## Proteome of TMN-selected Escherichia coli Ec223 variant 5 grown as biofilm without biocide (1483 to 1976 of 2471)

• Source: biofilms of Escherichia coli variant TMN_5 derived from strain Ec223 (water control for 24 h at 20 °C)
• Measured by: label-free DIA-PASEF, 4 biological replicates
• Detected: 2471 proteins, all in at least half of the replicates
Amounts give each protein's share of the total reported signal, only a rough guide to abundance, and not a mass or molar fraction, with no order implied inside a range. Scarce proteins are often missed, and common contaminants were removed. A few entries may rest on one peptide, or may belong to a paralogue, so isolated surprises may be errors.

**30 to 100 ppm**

| gene name | accession | protein name |
| --- | --- | --- |
| aaeR | P67662 | HTH-type transcriptional activator AaeR |
| aas | P31119 | Bifunctional protein Aas |
| aceK | P11071 | Isocitrate dehydrogenase kinase/phosphatase |
| acpT | P37623 | 4'-phosphopantetheinyl transferase AcpT |
| ais | P45565 | Lipopolysaccharide core heptose(II)-phosphate phosphatase |
| alkA | P04395 | DNA-3-methyladenine glycosylase 2 |
| allE | P75713 | (S)-ureidoglycine aminohydrolase |
| allR | P0ACN4 | HTH-type transcriptional repressor AllR |
| amiA | P36548 | N-acetylmuramoyl-L-alanine amidase AmiA |
| ampD | P13016 | 1,6-anhydro-N-acetylmuramyl-L-alanine amidase AmpD |
| arnD | P76472 | Probable 4-deoxy-4-formamido-L-arabinose-phosphoundecaprenol deformylase ArnD |
| aroM | P0AE28 | Protein AroM |
| asnC | P0ACI6 | Regulatory protein AsnC |
| atpE | P68699 | ATP synthase subunit c |
| avtA | P09053 | Valine--pyruvate aminotransferase |
| basS | P30844 | Sensor protein BasS |
| bcsA | P37653 | Cellulose synthase catalytic subunit [UDP-forming] |
| birA | P06709 | Bifunctional ligase/repressor BirA |
| btsR | P0AFT5 | Transcriptional regulatory protein BtsR |
| btuB | P06129 | Vitamin B12 transporter BtuB |
| btuF | P37028 | Vitamin B12-binding protein |
| cadA | P0A9H3 | Inducible lysine decarboxylase |
| cbl | Q47083 | HTH-type transcriptional regulator cbl |
| cecR | P0ACU0 | HTH-type transcriptional dual regulator CecR |
| cedA | P0AE60 | Cell division activator CedA |
| cfa | P0A9H7 | Cyclopropane-fatty-acyl-phospholipid synthase |
| clsB | P0AA84 | Cardiolipin synthase B |
| cmoB | P76291 | tRNA U34 carboxymethyltransferase |
| cmoM | P36566 | tRNA 5-carboxymethoxyuridine methyltransferase |
| comR | P75952 | HTH-type transcriptional repressor ComR |
| cpdA | P0AEW4 | 3',5'-cyclic adenosine monophosphate phosphodiesterase CpdA |
| cra | P0ACP1 | Catabolite repressor/activator |
| csdA | Q46925 | Cysteine desulfurase CsdA |
| csdE | P0AGF2 | Sulfur acceptor protein CsdE |
| cyaY | P27838 | Iron-sulfur cluster assembly protein CyaY |
| cydD | P29018 | Glutathione/L-cysteine transport system ATP-binding/permease protein CydD |
| dacB | P24228 | D-alanyl-D-alanine carboxypeptidase DacB |
| dauA | P0AFR2 | C4-dicarboxylic acid transporter DauA |
| dcuR | P0AD01 | Transcriptional regulatory protein DcuR |
| dgcJ | P76237 | Probable diguanylate cyclase DgcJ |
| dgcQ | P76330 | Probable diguanylate cyclase DgcQ |
| dgt | P15723 | Deoxyguanosinetriphosphate triphosphohydrolase |
| digH | P64426 | Glycosyl hydrolase DigH |
| dnaB | P0ACB0 | Replicative DNA helicase DnaB |
| dpiA | P0AEF4 | Transcriptional regulatory protein DpiA |
| dpiB | P77510 | Sensor histidine kinase DpiB |
| dppB | P0AEF8 | Dipeptide transport system permease protein DppB |
| dusC | P33371 | tRNA-dihydrouridine(16) synthase |
| ebgR | P06846 | HTH-type transcriptional regulator EbgR |
| emtA | P0C960 | Endo-type membrane-bound lytic murein transglycosylase A |
| entF | P11454 | Enterobactin synthase component F |
| envC | P37690 | Murein hydrolase activator EnvC |
| envZ | P0AEJ4 | Sensor histidine kinase EnvZ |
| epmB | P39280 | L-lysine 2,3-aminomutase |
| eptA | P30845 | Phosphoethanolamine transferase EptA |
| eptB | P37661 | Kdo(2)-lipid A phosphoethanolamine 7''-transferase |
| etk | P38134 | Tyrosine-protein kinase etk |
| eutB | P0AEJ6 | Ethanolamine ammonia-lyase large subunit |
| eutC | P19636 | Ethanolamine ammonia-lyase small subunit |
| exbB | P0ABU7 | Biopolymer transport protein ExbB |
| fdhE | P13024 | Protein FdhE |
| fdhF | P07658 | Formate dehydrogenase H |
| fepB | P0AEL6 | Ferric enterobactin-binding periplasmic protein FepB |
| fetB | P77307 | Probable iron export permease protein FetB |
| flgE | P75937 | Flagellar hook protein FlgE |
| flgH | P0A6S0 | Flagellar L-ring protein |
| flgK | P33235 | Flagellar hook-associated protein 1 |
| flk | P15286 | Flagellar regulator flk |
| folM | P0AFS3 | Dihydromonapterin reductase |
| fsaA | P78055 | Fructose-6-phosphate aldolase 1 |
| ftsI | P0AD68 | Peptidoglycan D,D-transpeptidase FtsI |
| ftsP | P26648 | Cell division protein FtsP |
| fucO | P0A9S1 | Lactaldehyde reductase |
| fxsA | P37147 | UPF0716 protein FxsA |
| gadW | P63201 | HTH-type transcriptional regulator GadW |
| galR | P03024 | HTH-type transcriptional regulator GalR |
| galS | P25748 | HTH-type transcriptional regulator GalS |
| gcvA | P0A9F6 | Glycine cleavage system transcriptional activator |
| gfcC | P75883 | Uncharacterized protein GfcC |
| gfcD | P75882 | Uncharacterized lipoprotein GfcD |
| ggaR | P0ACM5 | HTH-type transcriptional regulator GgaR |
| ghrA | P75913 | Glyoxylate/hydroxypyruvate reductase A |
| glcD | P0AEP9 | Glycolate oxidase subunit GlcD |
| glcE | P52073 | Glycolate oxidase subunit GlcE |
| glnE | P30870 | Bifunctional glutamine synthetase adenylyltransferase/adenylyl-removing enzyme |
| glnL | P0AFB5 | Sensory histidine kinase/phosphatase NtrB |
| glpB | P13033 | Anaerobic glycerol-3-phosphate dehydrogenase subunit B |
| glpC | P0A996 | Anaerobic glycerol-3-phosphate dehydrogenase subunit C |
| glrR | P0AFU4 | Transcriptional regulatory protein GlrR |
| glsA2 | P0A6W0 | Glutaminase 2 |
| gmd | P0AC88 | GDP-mannose 4,6-dehydratase |
| greB | P30128 | Transcription elongation factor GreB |
| gsk | P0AEW6 | Guanosine-inosine kinase |
| hdeD | P0AET5 | Protein HdeD |
| hemD | P09126 | Uroporphyrinogen-III synthase |
| hemN | P32131 | Oxygen-independent coproporphyrinogen III oxidase |
| hexR | P46118 | HTH-type transcriptional regulator HexR |
| hisF | P60664 | Imidazole glycerol phosphate synthase subunit HisF |
| hisH | P60595 | Imidazole glycerol phosphate synthase subunit HisH |
| holA | P28630 | DNA polymerase III subunit delta |
| holC | P28905 | DNA polymerase III subunit chi |
| htrL | P25666 | Protein HtrL |
| hxpA | P77625 | Hexitol phosphatase A |
| hyaE | P19931 | Hydrogenase-1 operon protein HyaE |
| ilvA | P04968 | L-threonine dehydratase biosynthetic IlvA |
| ilvY | P05827 | HTH-type transcriptional regulator IlvY |
| ispD | Q46893 | 2-C-methyl-D-erythritol 4-phosphate cytidylyltransferase |
| ispE | P62615 | 4-diphosphocytidyl-2-C-methyl-D-erythritol kinase |
| kdpE | P21866 | KDP operon transcriptional regulatory protein KdpE |
| kdsD | P45395 | Arabinose 5-phosphate isomerase KdsD |
| kup | P63183 | Low affinity potassium transport system protein Kup |
| lacI | P03023 | Lactose operon repressor |
| lapB | P0AB58 | Lipopolysaccharide assembly protein B |
| ldcA | P76008 | Murein tetrapeptide carboxypeptidase |
| ldcC | P52095 | Constitutive lysine decarboxylase |
| leuB | P30125 | 3-isopropylmalate dehydrogenase |
| livK | P04816 | Leucine-specific-binding protein |
| lnt | P23930 | Apolipoprotein N-acyltransferase |
| lpxP | P0ACV2 | Lipid A biosynthesis palmitoleoyltransferase |
| lsrA | P77257 | Autoinducer 2 import ATP-binding protein LsrA |
| mazG | P0AEY3 | Nucleoside triphosphate pyrophosphohydrolase |
| mdoB | P39401 | Phosphoglycerol transferase I |
| mdtK | P37340 | Multidrug resistance protein MdtK |
| menI | P77781 | 1,4-dihydroxy-2-naphthoyl-CoA hydrolase |
| metL | P00562 | Bifunctional aspartokinase/homoserine dehydrogenase 2 |
| miaA | P16384 | tRNA dimethylallyltransferase |
| mlc | P50456 | DNA-binding transcriptional repressor Mlc |
| mntR | P0A9F1 | Transcriptional regulator MntR |
| moaC | P0A738 | Cyclic pyranopterin monophosphate synthase |
| mobA | P32173 | Molybdenum cofactor guanylyltransferase |
| mobB | P32125 | Molybdopterin-guanine dinucleotide biosynthesis adapter protein |
| mocA | Q46810 | Molybdenum cofactor cytidylyltransferase |
| modF | P31060 | ABC transporter ATP-binding protein ModF |
| mpaA | P0ACV6 | Murein peptide amidase A |
| mprA | P0ACR9 | Transcriptional repressor MprA |
| mrdA | P0AD65 | Peptidoglycan D,D-transpeptidase MrdA |
| mrdB | P0ABG7 | Peptidoglycan glycosyltransferase MrdB |
| mscK | P77338 | Mechanosensitive channel MscK |
| msrP | P76342 | Protein-methionine-sulfoxide reductase catalytic subunit MsrP |
| mug | P0A9H1 | G/U mismatch-specific DNA glycosylase |
| mukE | P22524 | Chromosome partition protein MukE |
| mukF | P60293 | Chromosome partition protein MukF |
| murJ | P0AF16 | Lipid II flippase MurJ |
| murQ | P76535 | N-acetylmuramic acid 6-phosphate etherase |
| mutL | P23367 | DNA mismatch repair protein MutL |
| mutM | P05523 | Formamidopyrimidine-DNA glycosylase |
| mutT | P08337 | 8-oxo-dGTP diphosphatase |
| nanR | P0A8W0 | HTH-type transcriptional repressor NanR |
| narI | P11350 | Respiratory nitrate reductase 1 gamma chain |
| narP | P31802 | Nitrate/nitrite response regulator protein NarP |
| narU | P37758 | Nitrate/nitrite transporter NarU |
| narV | P0AF32 | Respiratory nitrate reductase 2 gamma chain |
| narW | P19317 | Probable nitrate reductase molybdenum cofactor assembly chaperone NarW |
| narX | P0AFA2 | Nitrate/nitrite sensor protein NarX |
| nfi | P68739 | Endonuclease V |
| nfsA | P17117 | Oxygen-insensitive NADPH nitroreductase |
| nhaR | P0A9G2 | Transcriptional activator protein NhaR |
| nhoA | P77567 | Arylamine N-acetyltransferase |
| nlpE | P40710 | Lipoprotein NlpE |
| nrdF | P37146 | Ribonucleoside-diphosphate reductase 2 subunit beta |
| nudC | P32664 | NAD-capped RNA hydrolase NudC |
| nudF | Q93K97 | ADP-ribose pyrophosphatase |
| nuoL | P33607 | NADH-quinone oxidoreductase subunit L |
| nuoM | P0AFE8 | NADH-quinone oxidoreductase subunit M |
| oppB | P0AFH2 | Oligopeptide transport system permease protein OppB |
| otsB | P31678 | Trehalose-6-phosphate phosphatase |
| paoA | P77165 | Aldehyde oxidoreductase iron-sulfur-binding subunit PaoA |
| paoB | P77324 | Aldehyde oxidoreductase FAD-binding subunit PaoB |
| patA | P42588 | Putrescine aminotransferase |
| pcm | P0A7A5 | Protein-L-isoaspartate O-methyltransferase |
| pdhR | P0ACL9 | Pyruvate dehydrogenase complex repressor |
| pdxA | P19624 | 4-hydroxythreonine-4-phosphate dehydrogenase |
| pgpC | P0AD42 | Phosphatidylglycerophosphatase C |
| phoQ | P23837 | Sensor protein PhoQ |
| phoU | P0A9K7 | Phosphate-specific transport system accessory protein PhoU |
| phrB | P00914 | Deoxyribodipyrimidine photo-lyase |
| plaP | P0AA47 | Low-affinity putrescine importer PlaP |
| pncC | P0A6G3 | Nicotinamide-nucleotide amidohydrolase PncC |
| prlF | P15373 | Antitoxin PrlF |
| prmC | P0ACC1 | Release factor glutamine methyltransferase |
| pspC | P0AFN2 | Phage shock protein C |
| pspF | P37344 | Psp operon transcriptional activator |
| punR | P0ACR2 | HTH-type transcriptional regulator PunR |
| qorB | P39315 | Quinone oxidoreductase 2 |
| queA | P0A7F9 | S-adenosylmethionine:tRNA ribosyltransferase-isomerase |
| ratA | P0AGL5 | Ribosome association toxin RatA |
| ravA | P31473 | Regulatory ATPase RavA |
| rbsA | P04983 | Ribose import ATP-binding protein RbsA |
| rbsR | P0ACQ0 | Ribose operon repressor |
| rcsC | P0DMC5 | Sensor histidine kinase RcsC |
| rdsA | P37631 | Ribosomal RNA dihydrouridine synthase |
| recD | P04993 | RecBCD enzyme subunit RecD |
| rlmF | P75782 | Ribosomal RNA large subunit methyltransferase F |
| rluE | P75966 | Ribosomal large subunit pseudouridine synthase E |
| rna | P21338 | Ribonuclease I |
| rpsQ | P0AG63 | Small ribosomal subunit protein uS17 |
| rssB | P0AEV1 | Regulator of RpoS |
| rsxG | P77285 | Ion-translocating oxidoreductase complex subunit G |
| ruvB | P0A812 | Holliday junction branch migration complex subunit RuvB |
| sapD | P0AAH4 | Putrescine export system ATP-binding protein SapD |
| sbcB | P04995 | Exodeoxyribonuclease I |
| selO | P77649 | Protein nucleotidyltransferase SelO |
| selU | P33667 | tRNA 2-selenouridine synthase |
| slmA | P0C093 | Nucleoid occlusion factor SlmA |
| srkA | P0C0K3 | Stress response kinase A |
| sseB | P0AFZ1 | Protein SseB |
| sstT | P0AGE4 | Serine/threonine transporter SstT |
| syd | P0A8U0 | Protein Syd |
| tabA | P0AF96 | Toxin-antitoxin biofilm protein TabA |
| tag | P05100 | DNA-3-methyladenine glycosylase 1 |
| tamB | P39321 | Translocation and assembly module subunit TamB |
| tatE | P0A843 | Sec-independent protein translocase protein TatE |
| tdcB | P0AGF6 | L-threonine dehydratase catabolic TdcB |
| thiB | P31550 | Thiamine-binding periplasmic protein |
| tolA | P19934 | Tol-Pal system protein TolA |
| tonB | P02929 | Protein TonB |
| trg | P05704 | Methyl-accepting chemotaxis protein III |
| trmD | P0A873 | tRNA (guanine-N(1)-)-methyltransferase |
| trmL | P0AGJ7 | tRNA (cytidine(34)-2'-O)-methyltransferase |
| trpR | P0A881 | Trp operon repressor |
| trxC | P0AGG4 | Thioredoxin 2 |
| tsaE | P0AF67 | tRNA threonylcarbamoyladenosine biosynthesis protein TsaE |
| tsr | P02942 | Methyl-accepting chemotaxis protein I |
| tus | P16525 | DNA replication terminus site-binding protein |
| tusE | P0AB18 | Sulfurtransferase TusE |
| tyrA | P07023 | T-protein |
| ubiH | P25534 | 2-octaprenyl-6-methoxyphenol hydroxylase |
| ugpC | P10907 | sn-glycerol-3-phosphate import ATP-binding protein UgpC |
| uidR | P0ACT6 | HTH-type transcriptional regulator UidR |
| ulaB | P69822 | Ascorbate-specific PTS system EIIB component |
| uppP | P60932 | Undecaprenyl-diphosphatase |
| usg | P08390 | USG-1 protein |
| uspC | P46888 | Universal stress protein C |
| uspD | P0AAB8 | Universal stress protein D |
| uvrC | P0A8G0 | UvrABC system protein C |
| uvrD | P03018 | DNA helicase II |
| wecB | P27828 | UDP-N-acetylglucosamine 2-epimerase |
| xylB | P09099 | Xylulose kinase |
| xylF | P37387 | D-xylose-binding periplasmic protein |
| yafD | P0A8U2 | UPF0294 protein YafD |
| yafJ | Q47147 | Putative glutamine amidotransferase YafJ |
| yafK | P0AA99 | Putative L,D-transpeptidase YafK |
| yafS | P75672 | Uncharacterized protein YafS |
| yafV | Q47679 | Omega-amidase YafV |
| yaiI | P0A8D3 | UPF0178 protein YaiI |
| yaiW | P77562 | Uncharacterized protein YaiW |
| yajI | P46122 | Uncharacterized lipoprotein YajI |
| ybaT | P77400 | Inner membrane transport protein YbaT |
| ybbA | P0A9T8 | Uncharacterized ABC transporter ATP-binding protein YbbA |
| ybbJ | P0AAS3 | Inner membrane protein YbbJ |
| ybcH | P37325 | Uncharacterized protein YbcH |
| ybdF | P0AAT2 | Uncharacterized protein YbdF |
| ybfE | P0AAU7 | Uncharacterized protein YbfE |
| ybfF | P75736 | Esterase YbfF |
| ybhL | P0AAC4 | Inner membrane protein YbhL |
| ybhP | P0AAW1 | Uncharacterized protein YbhP |
| ybjD | P75828 | Uncharacterized protein YbjD |
| ybjI | P75809 | 5-amino-6-(5-phospho-D-ribitylamino)uracil phosphatase YbjI |
| ybjS | P75821 | Uncharacterized protein YbjS |
| ycbX | P75863 | Uncharacterized protein YcbX |
| ycbZ | P75867 | Putative Lon protease homolog |
| yccF | P0AB12 | Inner membrane protein YccF |
| yccT | P0A8X4 | UPF0319 protein YccT |
| ycfL | P75946 | Uncharacterized protein YcfL |
| ycgV | P76017 | Probable autotransporter YcgV |
| ychJ | P37052 | UPF0225 protein YchJ |
| yciT | P76034 | Uncharacterized HTH-type transcriptional regulator YciT |
| ycjW | P77615 | Uncharacterized HTH-type transcriptional regulator YcjW |
| ydcI | P77171 | Uncharacterized HTH-type transcriptional regulator YdcI |
| ydcK | P76100 | Uncharacterized acetyltransferase YdcK |
| ydfI | P77260 | Uncharacterized oxidoreductase YdfI |
| ydgD | P76176 | Uncharacterized serine protease YdgD |
| ydhJ | P76185 | Uncharacterized protein YdhJ |
| ydhR | P0ACX3 | Putative monooxygenase YdhR |
| ydhX | P77375 | Uncharacterized ferredoxin-like protein YdhX |
| ydiV | P76204 | Putative anti-FlhC(2)FlhD(4) factor YdiV |
| ydjF | P77721 | Uncharacterized HTH-type transcriptional regulator YdjF |
| yeaO | P76243 | Uncharacterized protein YeaO |
| yeeY | P76369 | Uncharacterized HTH-type transcriptional regulator YeeY |
| yefM | P69346 | Antitoxin YefM |
| yeiE | P0ACR4 | Uncharacterized HTH-type transcriptional regulator YeiE |
| yejA | P33913 | Uncharacterized protein YejA |
| yfeW | P77619 | Putative D-alanyl-D-alanine carboxypeptidase |
| yfgD | P76569 | Uncharacterized protein YfgD |
| yfjD | P37908 | UPF0053 inner membrane protein YfjD |
| ygeX | P66899 | Diaminopropionate ammonia-lyase |
| ygfF | P52037 | Uncharacterized oxidoreductase YgfF |
| ygfX | Q46824 | Inner membrane protein YgfX |
| ygjR | P42599 | Uncharacterized oxidoreductase YgjR |
| yhdP | P46474 | Intermembrane phospholipid transporter YhdP |
| yhhT | P0AGM0 | Putative transport protein YhhT |
| yhiI | P37626 | Uncharacterized protein YhiI |
| yhjD | P37642 | Inner membrane protein YhjD |
| yicN | P0ADL3 | Uncharacterized protein YicN |
| yigL | P27848 | Pyridoxal phosphate phosphatase YigL |
| yjdJ | P39274 | Uncharacterized protein YjdJ |
| yjfP | P39298 | Esterase YjfP |
| yjgM | P39337 | Uncharacterized N-acetyltransferase YjgM |
| yjiM | P39384 | Putative dehydratase subunit YjiM |
| yjiN | P39385 | Uncharacterized protein YjiN |
| yjjA | P18390 | Uncharacterized protein YjjA |
| yjjI | P37342 | Uncharacterized protein YjjI |
| yjjV | P39408 | Uncharacterized metal-dependent hydrolase YjjV |
| yjjX | P39411 | Inosine/xanthosine triphosphatase |
| ylaC | P0AAS0 | Inner membrane protein YlaC |
| ymcF | P0DPC8 | Protein YmcF |
| ymjC | Q2EER5 | Protein YmjC |
| yncE | P76116 | Uncharacterized protein YncE |
| yneJ | P77309 | Uncharacterized HTH-type transcriptional regulator YneJ |
| ynfB | P76170 | UPF0482 protein YnfB |
| ynfC | P67553 | UPF0257 lipoprotein YnfC |
| yniB | P76208 | Uncharacterized protein YniB |
| ynjA | P76222 | Uncharacterized protein YnjA |
| ynjB | P76223 | Protein YnjB |
| ynjH | P76227 | Uncharacterized protein YnjH |
| yodC | P64517 | Uncharacterized protein YodC |
| yoeB | P69348 | Toxin YoeB |
| yohF | P33368 | Uncharacterized oxidoreductase YohF |
| ypeA | P76539 | Acetyltransferase YpeA |
| yqcA | P65367 | Flavodoxin YqcA |
| yqgE | P0A8W5 | UPF0301 protein YqgE |
| yqjH | Q46871 | NADPH-dependent ferric-chelate reductase |
| yqjI | P64588 | Transcriptional regulator YqjI |
| yraR | P45469 | Putative NAD(P)-binding protein YraR |
| yrfF | P45800 | Putative membrane protein IgaA homolog |
| ysgA | P56262 | Putative carboxymethylenebutenolidase |
| zapE | P64612 | Cell division protein ZapE |
| zntB | P64423 | Zinc transport protein ZntB |
| zntR | P0ACS5 | HTH-type transcriptional regulator ZntR |

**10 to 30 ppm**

| symbol | accession | protein name |
| --- | --- | --- |
| aat | P0A8P1 | Leucyl/phenylalanyl-tRNA--protein transferase |
| abgA | P77357 | p-aminobenzoyl-glutamate hydrolase subunit A |
| amiB | P26365 | N-acetylmuramoyl-L-alanine amidase AmiB |
| argA | P0A6C5 | Amino-acid acetyltransferase |
| argI | P04391 | Ornithine carbamoyltransferase subunit I |
| arnT | P76473 | Undecaprenyl phosphate-alpha-4-amino-4-deoxy-L-arabinose arabinosyl transferase |
| aroP | P15993 | Aromatic amino acid transport protein AroP |
| atpC | P0A6E6 | ATP synthase epsilon chain |
| barA | P0AEC5 | Signal transduction histidine-protein kinase BarA |
| bdcA | P39333 | Cyclic-di-GMP-binding biofilm dispersal mediator protein |
| bioH | P13001 | Pimeloyl-[acyl-carrier protein] methyl ester esterase |
| bisC | P20099 | Biotin sulfoxide reductase |
| caiB | P31572 | L-carnitine CoA-transferase |
| caiD | P31551 | Carnitinyl-CoA dehydratase |
| cdsA | P0ABG1 | Phosphatidate cytidylyltransferase |
| chaA | P31801 | Sodium-potassium/proton antiporter ChaA |
| chbG | P37794 | Chitooligosaccharide deacetylase ChbG |
| cheA | P07363 | Chemotaxis protein CheA |
| cheY | P0AE67 | Chemotaxis protein CheY |
| citD | P69330 | Citrate lyase acyl carrier protein |
| citT | P0AE74 | Citrate/succinate antiporter |
| clcA | P37019 | H(+)/Cl(-) exchange transporter ClcA |
| cobS | P36561 | Adenosylcobinamide-GDP ribazoletransferase |
| creA | P0AE91 | Protein CreA |
| cvrA | P76007 | K(+)/H(+) antiporter NhaP2 |
| ddpX | P77790 | D-alanyl-D-alanine dipeptidase |
| decR | P0ACJ5 | DNA-binding transcriptional activator DecR |
| deoR | P0ACK5 | Deoxyribose operon repressor |
| dicA | P06966 | HTH-type transcriptional regulator DicA |
| dinJ | Q47150 | Antitoxin DinJ |
| dkgB | P30863 | Methylglyoxal reductase DkgB |
| dnaE | P10443 | DNA polymerase III subunit alpha |
| dnaG | P0ABS5 | DNA primase |
| dsdA | P00926 | D-serine dehydratase |
| dxr | P45568 | 1-deoxy-D-xylulose 5-phosphate reductoisomerase |
| evgS | P30855 | Sensor protein EvgS |
| fhlA | P19323 | Formate hydrogenlyase transcriptional activator FhlA |
| fhuC | P07821 | Iron(3+)-hydroxamate import ATP-binding protein FhuC |
| flgM | P0AEM4 | Negative regulator of flagellin synthesis |
| fliG | P0ABZ1 | Flagellar motor switch protein FliG |
| folK | P26281 | 2-amino-4-hydroxy-6-hydroxymethyldihydropteridine pyrophosphokinase |
| fsr | P52067 | Fosmidomycin resistance protein |
| fucR | P0ACK8 | L-fucose operon activator |
| gnsA | P0AC92 | Protein GnsA |
| hcr | P75824 | NADH oxidoreductase HCR |
| hcxB | P30178 | Hydroxycarboxylate dehydrogenase B |
| helD | P15038 | DNA helicase IV |
| hemF | P36553 | Oxygen-dependent coproporphyrinogen-III oxidase |
| hmp | P24232 | Flavohemoprotein |
| hycA | P0AEV4 | Formate hydrogenlyase regulatory protein HycA |
| hycB | P0AAK1 | Formate hydrogenlyase subunit 2 |
| kch | P31069 | Voltage-gated potassium channel Kch |
| kduD | P37769 | 2-dehydro-3-deoxy-D-gluconate 5-dehydrogenase |
| kefC | P03819 | Glutathione-regulated potassium-efflux system protein KefC |
| kptA | P39380 | RNA 2'-phosphotransferase |
| lhgD | P37339 | L-2-hydroxyglutarate dehydrogenase |
| lipB | P60720 | Octanoyltransferase |
| lolE | P75958 | Lipoprotein-releasing system transmembrane protein LolE |
| lpxB | P10441 | Lipid-A-disaccharide synthase |
| lpxL | P0ACV0 | Lipid A biosynthesis lauroyltransferase |
| lsrD | P0AFS1 | Autoinducer 2 import system permease protein LsrD |
| ltnD | Q46888 | L-threonate dehydrogenase |
| lysP | P25737 | Lysine-specific permease LysP |
| macA | P75830 | Macrolide export protein MacA |
| malI | P18811 | Maltose regulon regulatory protein MalI |
| mdtM | P39386 | Multidrug resistance protein MdtM |
| melB | P02921 | Melibiose permease |
| menC | P29208 | o-succinylbenzoate synthase |
| metF | P0AEZ1 | 5,10-methylenetetrahydrofolate reductase |
| mltC | P0C066 | Membrane-bound lytic murein transglycosylase C |
| mltG | P28306 | Endolytic murein transglycosylase |
| mnaT | P76112 | L-amino acid N-acyltransferase MnaT |
| mngR | P13669 | Mannosyl-D-glycerate transport/metabolism system repressor MngR |
| mnmC | P77182 | tRNA 5-methylaminomethyl-2-thiouridine biosynthesis bifunctional protein MnmC |
| mutY | P17802 | Adenine DNA glycosylase |
| nadB | P10902 | L-aspartate oxidase |
| nhaA | P13738 | Na(+)/H(+) antiporter NhaA |
| nrdD | P28903 | Anaerobic ribonucleoside-triphosphate reductase |
| nudK | P37128 | GDP-mannose pyrophosphatase |
| ogt | P0AFH0 | Methylated-DNA--protein-cysteine methyltransferase |
| ompT | P09169 | Protease 7 |
| opgE | P75785 | Phosphoethanolamine transferase OpgE |
| otnI | Q46891 | 2-oxo-tetronate isomerase |
| paaG | P77467 | 1,2-epoxyphenylacetyl-CoA isomerase |
| paaH | P76083 | 3-hydroxyadipyl-CoA dehydrogenase |
| paaX | P76086 | Transcriptional repressor PaaX |
| paaZ | P77455 | Bifunctional protein PaaZ |
| panE | P0A9J4 | 2-dehydropantoate 2-reductase |
| pbpG | P0AFI5 | D-alanyl-D-alanine endopeptidase |
| pdeL | P21514 | Cyclic di-GMP phosphodiesterase PdeL |
| perM | P0AFI9 | Putative permease PerM |
| pheP | P24207 | Phenylalanine-specific permease |
| phnO | P16691 | Aminoalkylphosphonate N-acetyltransferase |
| phoA | P00634 | Alkaline phosphatase |
| phoR | P08400 | Phosphate regulon sensor protein PhoR |
| plsY | P60782 | Probable glycerol-3-phosphate acyltransferase |
| pncB | P18133 | Nicotinate phosphoribosyltransferase |
| pqiC | P0AB10 | Intermembrane transport lipoprotein PqiC |
| puuB | P37906 | Gamma-glutamylputrescine oxidoreductase |
| puuD | P76038 | Gamma-glutamyl-gamma-aminobutyrate hydrolase PuuD |
| puuE | P50457 | 4-aminobutyrate aminotransferase PuuE |
| rbsD | P04982 | D-ribose pyranase |
| recB | P08394 | RecBCD enzyme subunit RecB |
| recF | P0A7H0 | DNA replication and repair protein RecF |
| rep | P09980 | ATP-dependent DNA helicase Rep |
| rimI | P0A944 | [Ribosomal protein bS18]-alanine N-acetyltransferase |
| rlmD | P55135 | 23S rRNA (uracil(1939)-C(5))-methyltransferase RlmD |
| rnhB | P10442 | Ribonuclease HII |
| rnk | P0AFW4 | Regulator of nucleoside diphosphate kinase |
| sanA | P0AFY2 | Protein SanA |
| sapF | P0AAH8 | Putrescine export system ATP-binding protein SapF |
| satP | P0AC98 | Succinate-acetate/proton symporter SatP |
| srlB | P05706 | PTS system glucitol/sorbitol-specific EIIA component |
| sufE | P76194 | Cysteine desulfuration protein SufE |
| surE | P0A840 | 5'/3'-nucleotidase SurE |
| tauD | P37610 | Alpha-ketoglutarate-dependent taurine dioxygenase |
| tdk | P23331 | Thymidine kinase |
| thrP | P27837 | Threonine/serine transporter ThrP |
| trhO | P24188 | tRNA uridine(34) hydroxylase |
| truC | P0AA41 | tRNA pseudouridine synthase C |
| uacR | Q46802 | Putative uric acid sigma-54-dependent transcriptional regulator UacR |
| ubiX | P0AG03 | Flavin prenyltransferase UbiX |
| ugd | P76373 | UDP-glucose 6-dehydrogenase |
| uxuR | P39161 | Uxu operon transcriptional regulator |
| wecD | P27832 | dTDP-fucosamine acetyltransferase |
| xdhB | Q46800 | Putative xanthine dehydrogenase FAD-binding subunit XdhB |
| xdhC | Q46801 | Putative xanthine dehydrogenase iron-sulfur-binding subunit XdhC |
| yafE | P30866 | Uncharacterized protein YafE |
| ybdG | P0AAT4 | Mechanosensing system component YbdG |
| ybgC | P0A8Z3 | Acyl-CoA thioester hydrolase YbgC |
| ycaQ | P75843 | Interstrand DNA cross-link repair glycosylase |
| yccS | P75870 | Inner membrane protein YccS |
| ycjF | P0A8R7 | UPF0283 membrane protein YcjF |
| ydcF | P34209 | Protein YdcF |
| ydgA | P77804 | Protein YdgA |
| yecA | P0AD05 | Uncharacterized protein YecA |
| yeiW | P0AFT8 | UPF0153 protein YeiW |
| yejG | P0AD21 | Uncharacterized protein YejG |
| yejL | P0AD24 | UPF0352 protein YejL |
| yfdC | P37327 | Inner membrane protein YfdC |
| yfiL | P11289 | Uncharacterized protein YfiL |
| ygbI | P52598 | Uncharacterized HTH-type transcriptional regulator YgbI |
| ygdG | P38506 | Flap endonuclease Xni |
| ygeR | Q46798 | Uncharacterized lipoprotein YgeR |
| ygfA | P0AC28 | 5-formyltetrahydrofolate cyclo-ligase |
| ygfM | P64557 | Uncharacterized protein YgfM |
| yggS | P67080 | Pyridoxal phosphate homeostasis protein |
| yhbP | P67762 | UPF0306 protein YhbP |
| yhdZ | P45769 | Uncharacterized amino-acid ABC transporter ATP-binding protein YhdZ |
| yibQ | P37691 | Uncharacterized protein YibQ |
| yidQ | P0ADM4 | Uncharacterized protein YidQ |
| yigI | P0ADP2 | Medium/long-chain acyl-CoA thioesterase YigI |
| yihL | P0ACM9 | Uncharacterized HTH-type transcriptional regulator YihL |
| yihM | P32134 | Uncharacterized protein YihM |
| yihS | P32140 | Sulfoquinovose isomerase |
| yijO | P32677 | Uncharacterized HTH-type transcriptional regulator YijO |
| yncG | P76117 | Uncharacterized GST-like protein YncG |
| ynfE | P77374 | Putative dimethyl sulfoxide reductase chain YnfE |
| ynfF | P77783 | Probable dimethyl sulfoxide reductase chain YnfF |
| yoaA | P76257 | ATP-dependent DNA helicase YoaA |
| yojI | P33941 | ABC transporter ATP-binding/permease protein YojI |
| yrfG | P64636 | GMP/IMP nucleotidase YrfG |
| ytfR | Q6BEX0 | Galactofuranose transporter ATP-binding protein YtfR |
| zapB | P0AF36 | Cell division protein ZapB |
| znuC | P0A9X1 | Zinc import ATP-binding protein ZnuC |